Saccharomyces cerevisiae NUP53, Nucleoporin NUP53

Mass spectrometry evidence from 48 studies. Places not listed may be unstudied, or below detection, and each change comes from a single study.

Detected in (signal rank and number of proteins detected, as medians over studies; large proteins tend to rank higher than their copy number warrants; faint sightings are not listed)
cultured cells	rank 1900 of 3700 (40 studies, middle half 1500 to 2200)

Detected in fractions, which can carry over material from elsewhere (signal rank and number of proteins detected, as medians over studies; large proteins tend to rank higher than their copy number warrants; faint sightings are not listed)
cultured cells, 6,000 g pellet	rank 440 of 4000 (1 study)
cultured cells, ER membranes, Rtn1 immunoisolation	rank 330 of 1600 (1 study)
cultured cells, chromatin	rank 620 of 4300 (2 studies, 530 to 710)
cultured cells, carbonate-washed membranes	rank 520 of 2900 (1 study)
cultured cells, crude membranes	rank 730 of 3500 (1 study)
cultured cells, 3,000 g pellet	rank 820 of 3900 (1 study)

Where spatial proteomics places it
nuclear envelope	yeast cells

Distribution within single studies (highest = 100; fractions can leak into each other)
fractions of cultured cells: ER membranes, Rtn1 immunoisolation 100, carbonate-washed membranes 36, crude membranes 26, whole 17
fractions of cultured cells: 6,000 g pellet 100, 3,000 g pellet 59, 1,000 g pellet 30, 12,000 g pellet 20, down to cytosol 1

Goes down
Zeocin vs untreated, in wild-type cells, in chromatin fraction of alpha-factor G1-arrested Saccharomyces cerevisiae cells: 2-fold (n=3)
42 °C for 60 min vs 25 °C, Hsf1-depleted Msn2/4-deleted cells, in Saccharomyces cerevisiae cells: 2-fold (n=3)
ethanol vs glucose as carbon source, wild type, in Saccharomyces cerevisiae cells: 1.6-fold (n=4)

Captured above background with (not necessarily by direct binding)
eGFP-Atg8 pull-down (wild-type Ede1) vs untagged control, in anti-GFP pull-downs from rapamycin-treated Saccharomyces cerevisiae cells: quantified only in Atg8 with Ede1 (n=4)
eGFP-Atg8 pull-down (Ede1 AIM mutant) vs untagged control, in anti-GFP pull-downs from rapamycin-treated Saccharomyces cerevisiae cells: quantified only in Atg8 with Ede1 AIM mutant (n=4)
eGFP-Atg8 pull-down vs untagged control, in anti-GFP pull-downs from rapamycin-treated Saccharomyces cerevisiae cells: 6.8-fold (n=4)
Atg11-3GFP pull-down vs GFP alone, in anti-GFP pull-downs from phosphate-starved (8 h) Saccharomyces cerevisiae cells: quantified only in Atg11-GFP (n=4)
Pex3-TurboID pull-down vs control without TurboID, both with 100 µM biotin for 3 h, in streptavidin pull-downs from Saccharomyces cerevisiae cells overexpressing Pex3 under the TEF1 promoter, grown in YPAD with biotin: quantified only in Pex3-TurboID (n=3)

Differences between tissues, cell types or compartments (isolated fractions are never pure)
Elo3-isolated ER membranes vs whole cell lysate, in Saccharomyces cerevisiae cells expressing Elo3 bait grown in SCD complete medium: 1.7-fold higher (n=3)
Rtn1-isolated ER membranes vs whole cell lysate, in Saccharomyces cerevisiae cells expressing Rtn1 bait grown in SCD complete medium: 1.5-fold higher (n=3)

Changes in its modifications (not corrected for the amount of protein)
S101 phosphorylation (Q03790): starvation vs exponential growth, in Saccharomyces cerevisiae BY4741 cells: 4.1-fold lower (n=2)
S137 phosphorylation (Q03790): nitrogen starvation vs exponential growth, wild type, in Saccharomyces cerevisiae wild-type cells grown in synthetic dextrose complete medium: 1.5-fold higher (n=6)
S17 phosphorylation (Q03790): nitrogen starvation vs exponential growth, wild type, in Saccharomyces cerevisiae wild-type cells grown in synthetic dextrose complete medium: 2.5-fold lower (n=6)
S192 phosphorylation (Q03790): starvation vs exponential growth, in Saccharomyces cerevisiae BY4741 cells: quantified only in Exponential (n=2)
S206 phosphorylation (Q03790): rim15 deletion vs wild type, both treated with rapamycin for 1 h, in Saccharomyces cerevisiae cells grown in synthetic dextrose complete medium: 2.3-fold lower (n=3)
S297 phosphorylation (Q03790): 8 days of starvation vs exponential growth, both untreated, in Saccharomyces cerevisiae cells grown in SD medium: 6.7-fold lower (n=3)
S297 phosphorylation (Q03790): starvation vs exponential growth, in Saccharomyces cerevisiae BY4741 cells: 5.2-fold lower (n=2)
S95 phosphorylation (Q03790): rapamycin for 1 h vs untreated, in npr1 deletion cells, in Saccharomyces cerevisiae cells grown in synthetic dextrose complete medium: 1.9-fold lower (n=3)
T228 phosphorylation (Q03790): rim15 deletion vs wild type, both treated with rapamycin for 1 h, in Saccharomyces cerevisiae cells grown in synthetic dextrose complete medium: 3.6-fold lower (n=3)